Alcohol dehydrogenase transcription factor Myb/SANT-like family protein (At3g24490) in Arabidopsis thaliana

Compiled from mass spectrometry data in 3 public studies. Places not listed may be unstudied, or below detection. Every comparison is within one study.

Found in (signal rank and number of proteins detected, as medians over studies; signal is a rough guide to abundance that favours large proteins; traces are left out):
• whole plant: rank 5900 of 10000 (1 study)
• seed: rank 5200 of 7800 (1 study)

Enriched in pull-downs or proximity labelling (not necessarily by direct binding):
• CHR4 pull-down vs YFP alone — GFP-trap pull-downs from nuclei of Arabidopsis thaliana shoot tissue — 4.6-fold (n=3)